Title: Disks large-associated protein 1 (Dlgap1), Rattus norvegicus [P97836]

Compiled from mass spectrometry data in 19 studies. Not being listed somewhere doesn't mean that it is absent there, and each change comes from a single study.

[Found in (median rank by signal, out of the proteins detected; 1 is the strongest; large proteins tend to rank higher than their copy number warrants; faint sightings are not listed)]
medial prefrontal cortex: no. 640 of 4500 (1 study)
frontal cortex: no. 1100 of 6700 (1 study)
lateral septum: no. 1000 of 3800 (1 study)
cerebellum molecular layer: no. 1300 of 5100 (1 study)
hippocampus: no. 1400 of 4600 (8 studies, middle half 1100 to 1700)
medial amygdala: no. 1600 of 4500 (1 study)
brain: no. 1600 of 3300 (3 studies, 1500 to 1600)
neocortex: no. 1700 of 3300 (1 study)
cerebellar white matter: no. 2200 of 4900 (1 study)
nucleus accumbens: no. 3000 of 5900 (2 studies, 1900 to 4200)
cerebral cortex: no. 2600 of 3900 (1 study)

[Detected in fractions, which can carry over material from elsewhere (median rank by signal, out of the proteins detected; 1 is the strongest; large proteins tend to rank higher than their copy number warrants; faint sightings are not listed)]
frontal cortex, synaptosomes: no. 800 of 6700 (1 study)

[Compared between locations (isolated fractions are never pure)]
Rattus norvegicus INS-1E cells | nucleus vs total lysate | quantified only in nucleus (n=3)
Rattus norvegicus | liver vs brain | quantified only in brain (n=8, technical repeats)